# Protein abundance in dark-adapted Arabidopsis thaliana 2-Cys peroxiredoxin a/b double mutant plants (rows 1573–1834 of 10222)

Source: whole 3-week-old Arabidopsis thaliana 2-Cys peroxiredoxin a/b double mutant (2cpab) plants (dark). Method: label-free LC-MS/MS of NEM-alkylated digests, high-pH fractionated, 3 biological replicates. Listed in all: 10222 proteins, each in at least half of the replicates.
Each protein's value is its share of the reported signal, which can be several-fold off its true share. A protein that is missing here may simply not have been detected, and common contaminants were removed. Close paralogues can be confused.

| gene name | protein | abundance (ppm) |
| --- | --- | --- |
| At2g40770 | RING-finger, DEAD-like helicase, PHD and SNF2 domain-containing protein | 93 |
| At1g11820 | Glucan endo-1,3-beta-glucosidase 1 | 93 |
| At1g70200 | RNA-binding (RRM/RBD/RNP motifs) family protein | 93 |
| GTE11 | Transcription factor GTE11 | 93 |
| PGR5 | Protein PROTON GRADIENT REGULATION 5, chloroplastic | 93 |
| CPFTSY | Cell division protein FtsY homolog, chloroplastic | 93 |
| BRF2 | Cyclin/Brf1-like TBP-binding protein | 93 |
| CIP7 | COP1-interacting protein 7 | 93 |
| At1g33030 | At1g33030 | 93 |
| At2g24681 | AP2/B3-like transcriptional factor family protein | 93 |
| At1g33811 | GDSL esterase/lipase At1g33811 | 93 |
| F15K9.17 | Eukaryotic aspartyl protease family protein | 92 |
| BIG5 | Brefeldin A-inhibited guanine nucleotide-exchange protein 5 | 92 |
| At1g02475 | Polyketide cyclase/dehydrase and lipid transport superfamily protein | 92 |
| At2g32450 | Uncharacterized TPR repeat-containing protein At2g32450 | 92 |
| GLX2-2 | Hydroxyacylglutathione hydrolase cytoplasmic | 92 |
| KPNB1 | Importin subunit beta-1 | 92 |
| SYP132 | Syntaxin-132 | 92 |
| ndhK | NAD(P)H-quinone oxidoreductase subunit K, chloroplastic | 92 |
| MFL1 | Protein MITOFERRINLIKE 1, chloroplastic | 92 |
| SUFE1 | SufE-like protein 1, chloroplastic/mitochondrial | 92 |
| psbH | Photosystem II reaction center protein H | 92 |
| PGIC | Glucose-6-phosphate isomerase, cytosolic | 92 |
| CHLI2 | Magnesium-chelatase subunit ChlI-2, chloroplastic | 92 |
| PCMP-E25 | Pentatricopeptide repeat-containing protein At1g09220, mitochondrial | 92 |
| RAN1 | GTP-binding nuclear protein Ran-1 | 92 |
| FKBP15-1 | Peptidyl-prolyl cis-trans isomerase FKBP15-1 | 92 |
| FKFBP | 6-phosphofructo-2-kinase/fructose-2,6-bisphosphatase | 92 |
| WHY3 | Single-stranded DNA-binding protein WHY3, chloroplastic | 92 |
| PDCD5 | Double-stranded DNA-binding family protein | 92 |
| ISU1 | Iron-sulfur cluster assembly protein 1 | 92 |
| IDH5 | Isocitrate dehydrogenase [NAD] catalytic subunit 5, mitochondrial | 92 |
| At1g06760 | Histone H1.1 | 91 |
| HCF173 | Protein HIGH CHLOROPHYLL FLUORESCENCE PHENOTYPE 173, chloroplastic | 91 |
| HISN2 | Histidine biosynthesis bifunctional protein hisIE, chloroplastic | 91 |
| UBP12 | Ubiquitin C-terminal hydrolase 12 | 91 |
| GLXI-LIKE | At5g57040 | 91 |
| ILL4 | IAA-amino acid hydrolase ILR1-like 4 | 91 |
| DL3755W | Ubiquitin fusion degradation UFD1 family protein | 90 |
| PHOS34 | Universal stress protein PHOS34 | 90 |
| DRP1E | Phragmoplastin DRP1E | 90 |
| LRX4 | Leucine-rich repeat extensin-like protein 4 | 90 |
| CYP19-4 | Peptidyl-prolyl cis-trans isomerase CYP19-4 | 90 |
| MBG8.1 | Trafficking protein particle complex subunit | 90 |
| SBT1.4 | Subtilisin-like protease SBT1.4 | 90 |
| APR2 | 5'-adenylylsulfate reductase 2, chloroplastic | 90 |
| IRP1 | AT3g07170/T1B9_17 | 90 |
| NAA10 | N-terminal acetyltransferase A complex catalytic subunit NAA10 | 90 |
| At1g16350 | Inosine-5'-monophosphate dehydrogenase 2 | 90 |
| RZ1C | Glycine-rich RNA-binding protein RZ1C | 90 |
| IMPA1 | Importin subunit alpha-1 | 90 |
| NTF2 | Nuclear transport factor 2 | 90 |
| ALY2 | THO complex subunit 4B | 90 |
| SUS1 | Sucrose synthase 1 | 90 |
| AT5G42570 | Endoplasmic reticulum transmembrane protein | 89 |
| P4H1 | Prolyl 4-hydroxylase 1 | 89 |
| SDR1 | Short-chain dehydrogenase/reductase | 89 |
| rpoC2 | DNA-directed RNA polymerase subunit beta'' | 89 |
| At4g01037 | Protein WHAT'S THIS FACTOR 1 homolog, chloroplastic | 89 |
| MUK11.15 | Nuclear transport factor 2 (NTF2) family protein | 89 |
| At2g17695 | UPF0548 protein At2g17695 | 89 |
| At1g73110/F3N23_39 | Ribulose bisphosphate carboxylase/oxygenase activase, chloroplastic | 89 |
| SBP1 | Selenium-binding protein 1 | 89 |
| At1g03230 | Eukaryotic aspartyl protease family protein | 89 |
| CLPB3 | Chaperone protein ClpB3, chloroplastic | 89 |
| At2g35010 | Thioredoxin O1, mitochondrial | 89 |
| AGO4 | Protein argonaute 4 | 89 |
| TIF4A-2 | Eukaryotic initiation factor 4A-2 | 88 |
| At5g06060 | Tropinone reductase homolog At5g06060 | 88 |
| BCA5 | Beta carbonic anhydrase 5, chloroplastic | 88 |
| GNAT8 | GCN5-related N-acetyltransferase 8 | 88 |
| BSL1 | Serine/threonine-protein phosphatase BSL1 | 88 |
| AT5G03660 | RAB6-interacting golgin | 88 |
| PREP1 | Presequence protease 1, chloroplastic/mitochondrial | 88 |
| RNU1 | U1 small nuclear ribonucleoprotein 70 kDa | 88 |
| AT5G20060 | Alpha/beta-Hydrolases superfamily protein | 88 |
| dl3250c | AT4g14420/dl3250c | 88 |
| At1g44835 | YbaK/aminoacyl-tRNA synthetase-associated domain-containing protein | 88 |
| GLY3 | Persulfide dioxygenase ETHE1 homolog, mitochondrial | 88 |
| LTL1 | GDSL esterase/lipase LTL1 | 88 |
| DHAR2 | Glutathione S-transferase DHAR2 | 87 |
| At3g59780 | Rhodanese/Cell cycle control phosphatase superfamily protein | 87 |
| RLK902 | Probable inactive receptor kinase RLK902 | 87 |
| PBE1 | Proteasome subunit beta type-5-A | 87 |
| MPO12.160 | A-kinase anchor-like protein | 87 |
| CIP1 | COP1-interactive protein 1 | 87 |
| AP22.13 | Tetratricopeptide repeat (TPR)-like superfamily protein | 87 |
| MJB21.9 | glucan endo-1,3-beta-D-glucosidase | 87 |
| TPR8 | Tetratricopeptide repeat (TPR)-like superfamily protein | 87 |
| VP22-1 | Vacuolar protein sorting-associated protein 22 homolog 1 | 87 |
| At2g26340 | Vacuolar protein sorting-associated protein 51 homolog | 87 |
| At5g58090 | Glucan endo-1,3-beta-glucosidase 6 | 87 |
| CYP96A4 | Cytochrome P450, family 96, subfamily A, polypeptide 4 | 87 |
| SYP122 | Syntaxin-122 | 87 |
| At3g57170 | N-acetylglucosaminyl transferase component family protein / Gpi1 family protein | 87 |
| AXS1 | UDP-D-apiose/UDP-D-xylose synthase 1 | 86 |
| MUL3.6 | Nucleolar/coiled-body phosphoprotein | 86 |
| ISPH | 4-hydroxy-3-methylbut-2-enyl diphosphate reductase, chloroplastic | 86 |
| TL20.3 | Thylakoid lumenal protein TL20.3, chloroplastic | 86 |
| ndhS | NAD(P)H-quinone oxidoreductase subunit S, chloroplastic | 86 |
| UROS | Uroporphyrinogen-III synthase, chloroplastic | 86 |
| At1g44820 | At1g44820 | 86 |
| At5g64460 | Phosphoglycerate mutase-like protein 1 | 86 |
| PHB1 | Prohibitin-1, mitochondrial | 86 |
| SKP1A | SKP1-like protein 1A | 86 |
| At1g65010 | Putative WEB family protein At1g65010, chloroplastic | 86 |
| AT1G24160 | F3I6.9 protein | 86 |
| SFR2 | Galactolipid galactosyltransferase SFR2, chloroplastic | 86 |
| CURT1D | CURVATURE THYLAKOID 1D-like protein | 86 |
| LAP1 | Leucine aminopeptidase 1 | 85 |
| AT3G19010 | 2-oxoglutarate (2OG) and Fe(II)-dependent oxygenase superfamily protein | 85 |
| GAPC1 | Glyceraldehyde-3-phosphate dehydrogenase GAPC1, cytosolic | 85 |
| TOC75-3 | Protein TOC75-3, chloroplastic | 85 |
| PRP39A | Tetratricopeptide repeat (TPR)-like superfamily protein | 85 |
| VAL2 | B3 domain-containing transcription repressor VAL2 | 85 |
| F9E10.24 | ADP-glucose pyrophosphorylase family protein | 85 |
| CCD4 | Probable carotenoid cleavage dioxygenase 4, chloroplastic | 85 |
| LSM2 | Sm-like protein LSM2 | 85 |
| AGAL1 | Alpha-galactosidase 1 | 85 |
| MP3 | Probable steroid-binding protein 3 | 85 |
| TOM2AH2 | Tetraspanin-18 | 85 |
| At3g05230 | Signal peptidase complex subunit 3A | 84 |
| At2g33255 | Haloacid dehalogenase-like hydrolase domain-containing protein At2g33255 | 84 |
| clpP1 | Chloroplastic ATP-dependent Clp protease proteolytic subunit 1 | 84 |
| THFS | Formate--tetrahydrofolate ligase | 84 |
| P67 | Pentatricopeptide repeat-containing protein At4g16390, chloroplastic | 84 |
| At4g25940 | Putative clathrin assembly protein At4g25940 | 84 |
| At2g43630 | Nucleusenvelope protein | 84 |
| At2g35040 | AICARFT/IMPCHase bienzyme family protein | 84 |
| IPP1 | Isopentenyl-diphosphate Delta-isomerase I, chloroplastic | 84 |
| MIC10 | MICOS complex subunit MIC10 | 84 |
| AHA1 | ATPase 1, plasma membrane-type | 84 |
| GSTU27 | Glutathione S-transferase U27 | 84 |
| OST3B | Probable dolichyl-diphosphooligosaccharide--protein glycosyltransferase subunit 3B | 84 |
| EMB3004 | Bifunctional 3-dehydroquinate dehydratase/shikimate dehydrogenase, chloroplastic | 84 |
| KAB1 | Probable voltage-gated potassium channel subunit beta | 83 |
| PP2AA1 | Serine/threonine-protein phosphatase 2A 65 kDa regulatory subunit A alpha isoform | 83 |
| At1g29880 | Glycine--tRNA ligase, mitochondrial 1 | 83 |
| DUT1 | Deoxyuridine 5'-triphosphate nucleotidohydrolase | 83 |
| CAP1 | Adenylyl cyclase-associated protein | 83 |
| At4g38550 | Phospholipase-like protein (PEARLI 4) family protein | 83 |
| SSL12 | Protein STRICTOSIDINE SYNTHASE-LIKE 12 | 83 |
| AT2G46630 | Putative extensin | 83 |
| TAF15B | Transcription initiation factor TFIID subunit 15b | 83 |
| At3g26720 | Alpha-mannosidase At3g26720 | 83 |
| CRY1 | Cryptochrome-1 | 83 |
| CRWN1 | Protein CROWDED NUCLEI 1 | 83 |
| At5g48790 | AT5g48790/K24G6_12 | 83 |
| HISN4 | Imidazole glycerol phosphate synthase hisHF, chloroplastic | 83 |
| MAM1 | Methylthioalkylmalate synthase 1 | 82 |
| TTN1 | ARM repeat superfamily protein | 82 |
| HCF164 | Thioredoxin-like protein HCF164, chloroplastic | 82 |
| RAD23C | Ubiquitin receptor RAD23 | 82 |
| CYC1-1 | Cytochrome c1 1, heme protein, mitochondrial | 82 |
| At3g15090 | AT3g15090/K15M2_24 | 82 |
| At2g42760 | At2g42760 | 82 |
| RPL35C | Large ribosomal subunit protein uL29x | 82 |
| SCPL34 | Serine carboxypeptidase-like 34 | 82 |
| DSK2A | Ubiquitin domain-containing protein DSK2a | 82 |
| At5g16590 | Probable inactive receptor kinase At5g16590 | 82 |
| AT1G66820 | Glycine-rich protein | 82 |
| MHF15.5 | At5g06430 | 82 |
| At3g19900 | AT3G19900 protein | 82 |
| ACA8 | Calcium-transporting ATPase 8, plasma membrane-type | 82 |
| TIF3A1 | Eukaryotic translation initiation factor 3 subunit A | 82 |
| ACA1 | Calcium-transporting ATPase 1 | 82 |
| ALY4 | THO complex subunit 4D | 82 |
| HSP70-15 | Heat shock 70 kDa protein 15 | 82 |
| KAT5 | 3-ketoacyl-CoA thiolase 5, peroxisomal | 82 |
| GAMMACA3 | Gamma carbonic anhydrase 3, mitochondrial | 82 |
| M3E9.200 | Antitermination NusB domain-containing protein | 82 |
| PLDALPHA1 | Phospholipase D alpha 1 | 82 |
| PNSB2 | Photosynthetic NDH subunit of subcomplex B 2, chloroplastic | 82 |
| At2g33845 | Expressed protein | 82 |
| ALDH22A1 | Aldehyde dehydrogenase 22A1 | 81 |
| ATE1 | ATPase E1 | 81 |
| APR3 | 5'-adenylylsulfate reductase 3, chloroplastic | 81 |
| sks5 | AT1G76160 protein | 81 |
| ALDH5F1 | Succinate-semialdehyde dehydrogenase, mitochondrial | 81 |
| F26K9_270 | Small nuclear ribonucleoprotein Sm D2 | 81 |
| ALP | Aleurain-like protease | 81 |
| LTP1 | Non-specific lipid-transfer protein 1 | 81 |
| CAS1 | Cycloartenol synthase | 81 |
| APK1 | Adenylyl-sulfate kinase 1, chloroplastic | 81 |
| CA2 | Carbonic anhydrase | 81 |
| At2g45180 | At2g45180 | 81 |
| AGD9 | Probable ADP-ribosylation factor GTPase-activating protein AGD9 | 81 |
| LSM4 | Sm-like protein LSM4 | 81 |
| HSP70-17 | Heat shock 70 kDa protein 17 | 81 |
| EMB2247 | Valine--tRNA ligase, chloroplastic/mitochondrial 2 | 81 |
| At4g24350 | Phosphorylase superfamily protein | 81 |
| RCE1 | NEDD8-conjugating enzyme Ubc12 | 81 |
| BGLU26 | Beta-glucosidase 26, peroxisomal | 81 |
| BRO1 | Vacuolar-sorting protein BRO1 | 81 |
| STR11 | Rhodanese-like domain-containing protein 11, chloroplastic | 80 |
| UEV1C | Ubiquitin-conjugating enzyme E2 variant 1C | 80 |
| HPCA1 | Leucine-rich repeat receptor protein kinase HPCA1 | 80 |
| C7A10.830 | Alpha/beta-Hydrolases superfamily protein | 80 |
| DGR2 | Protein DUF642 L-GALACTONO-1,4-LACTONE-RESPONSIVE GENE 2 | 80 |
| AT2G25670 | Expressed protein | 80 |
| At2g21960 | Expressed protein | 80 |
| RHD3 | Protein ROOT HAIR DEFECTIVE 3 | 80 |
| SCPL25 | Serine carboxypeptidase-like 25 | 80 |
| RPS3C | Small ribosomal subunit protein uS3x | 80 |
| At5g49980 | Transport inhibitor response 1-like protein | 80 |
| COX5B-2 | Cytochrome c oxidase subunit 5b-2, mitochondrial | 80 |
| EMB514 | Protein EMBRYO DEFECTIVE 514 | 80 |
| PTAC7 | Protein PLASTID TRANSCRIPTIONALLY ACTIVE 7 | 80 |
| MORF1 | Multiple organellar RNA editing factor 1, mitochondrial | 80 |
| OPR3 | 12-oxophytodienoate reductase 3 | 80 |
| At1g23130 | At1g23130/T26J12_10 | 80 |
| At2g22230 | 3-hydroxyacyl-[acyl-carrier-protein] dehydratase | 80 |
| SMT1 | Cycloartenol-C-24-methyltransferase | 80 |
| At2g45640 | Histone deacetylase complex subunit SAP18 | 80 |
| AT2G44870 | Expressed protein | 79 |
| BIP2 | Heat shock protein 70 (Hsp 70) family protein | 79 |
| GC5 | Golgin Putative 5 | 79 |
| RH39 | DEAD-box ATP-dependent RNA helicase 39 | 79 |
| At3g55410 | oxoglutarate dehydrogenase (succinyl-transferring) | 79 |
| LA1 | La protein 1 | 79 |
| STR4A | Rhodanese-like domain-containing protein 4A, chloroplastic | 79 |
| T16O11.17 | At3g08890 | 79 |
| T6D9_70 | Hydrolase family protein / HAD-superfamily protein | 79 |
| At3g12345 | FKBP-type peptidyl-prolyl cis-trans isomerase | 79 |
| At1g72270 | Nucleolar pre-ribosomal-associated protein | 79 |
| SCPL26 | Serine carboxypeptidase-like 26 | 79 |
| FTSHI2 | Probable inactive ATP-dependent zinc metalloprotease FTSHI 2, chloroplastic | 79 |
| At3g13160 | Small ribosomal subunit protein mS79 (rPPR3b) | 79 |
| CYP97A3 | Protein LUTEIN DEFICIENT 5, chloroplastic | 79 |
| VPS29 | Vacuolar protein sorting-associated protein 29 | 78 |
| dl3725w | Cytochrome P450 like protein | 78 |
| FTSH8 | ATP-dependent zinc metalloprotease FTSH 8, chloroplastic | 78 |
| SR45 | Serine/arginine-rich splicing factor SR45 | 78 |
| PTAC12 | Protein PLASTID TRANSCRIPTIONALLY ACTIVE 12, chloroplastic | 78 |
| DHAPRD | Glycerol-3-phosphate dehydrogenase [NAD(+)] 1, chloroplastic | 78 |
| MRG21.7 | AT5g62650/MRG21_7 | 78 |
| At4g17830 | Acetylornithine deacetylase | 77 |
| T14E10_140 | Calmodulin-binding protein-related | 77 |
| At2g42770 | Expressed protein | 77 |
| PFP-BETA1 | Pyrophosphate--fructose 6-phosphate 1-phosphotransferase subunit beta 1 | 77 |
| RPL26B | Large ribosomal subunit protein uL24y | 77 |
| At1g78915 | Tetratricopeptide repeat (TPR)-like superfamily protein | 77 |
| FTSH4 | ATP-dependent zinc metalloprotease FTSH 4, mitochondrial | 77 |
| UXS3 | UDP-glucuronate decarboxylase | 77 |
| EMB1030 | Probable alanine--tRNA ligase, chloroplastic | 77 |
| At3g10405 | At3g10405 | 77 |
| PYL1 | Abscisic acid receptor PYL1 | 77 |
| E1 ALPHA | Pyruvate dehydrogenase E1 component subunit alpha-1, mitochondrial | 77 |
| RABB1C | Ras-related protein RABB1c | 77 |
| TH2 | Bifunctional TH2 protein, mitochondrial | 76 |
| At5g11900 | Translation machinery-associated protein 22 | 76 |
| At2g33220 | NADH dehydrogenase [ubiquinone] 1 alpha subcomplex subunit 13-B | 76 |
| ATARD2 | Acireductone dioxygenase | 76 |
| F18O21_250 | Potassium transporter | 76 |
| TIP1-1 | Aquaporin TIP1-1 | 76 |
| RFS5 | Probable galactinol--sucrose galactosyltransferase 5 | 76 |
| BASS2 | Sodium/pyruvate cotransporter BASS2, chloroplastic | 76 |
| SNAP33 | SNAP25 homologous protein SNAP33 | 76 |
| F12A12.150 | DCL protein (DUF3223) | 76 |
| DDB1A | DNA damage-binding protein 1a | 76 |
| SGPP | Haloacid dehalogenase-like hydrolase domain-containing protein Sgpp | 76 |
| DHQS | 3-dehydroquinate synthase, chloroplastic | 76 |